**Ccdc158 Coiled-coil domain containing 158, Rattus norvegicus**

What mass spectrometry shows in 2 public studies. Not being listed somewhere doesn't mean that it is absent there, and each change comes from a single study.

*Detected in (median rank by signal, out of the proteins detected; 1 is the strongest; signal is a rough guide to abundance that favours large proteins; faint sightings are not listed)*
• spermatids [#2100 of 4200 (1 study)]
• skeletal muscle [#2000 of 3400 (1 study)]

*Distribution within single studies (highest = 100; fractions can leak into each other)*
• skeletal muscle 100, testis 8

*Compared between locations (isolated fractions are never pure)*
• leg muscle vs kidney, in Rattus norvegicus: quantified only in leg muscle (n=4)